rpsI, Small ribosomal subunit protein uS9 in Clostridioides difficile

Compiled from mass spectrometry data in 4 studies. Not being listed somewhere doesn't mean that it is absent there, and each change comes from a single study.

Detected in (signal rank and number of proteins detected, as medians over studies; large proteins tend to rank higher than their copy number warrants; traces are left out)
* cultured cells  #30 of 1600 (3 studies, 14 to 44)
* cultured cells (Clostridioides difficile with Agathobacter rectalis)  #72 of 1700 (1 study)
* spores  #390 of 1100 (1 study)